Drosophila melanogaster loj LD30746p

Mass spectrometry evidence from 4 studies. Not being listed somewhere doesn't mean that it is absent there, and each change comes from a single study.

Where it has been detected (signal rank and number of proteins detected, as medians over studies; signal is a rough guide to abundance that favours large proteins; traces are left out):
male accessory gland: #690 of 1500 (1 study)

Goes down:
P. entomophila infection (16 h) vs uninfected — dissected guts of adult male Drosophila melanogaster — 1.7x (n=5)
Lsp2 knockdown vs control — Drosophila melanogaster prepupae — 1.5x (n=6)

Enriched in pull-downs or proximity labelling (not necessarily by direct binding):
Golgi Mgat2-TurboID vs cytosolic V5-TurboID labeling — NeutrAvidin pull-downs of biotinylated proteins from fat body of Drosophila melanogaster larvae 6 h after wing imaginal disc ablation — 2.4x (n=3)
Golgi Mgat2-TurboID vs lacZ without TurboID — NeutrAvidin pull-downs of biotinylated proteins from fat body of non-ablated Drosophila melanogaster larvae, sampled at the 6 h time point — 2.1x (n=3)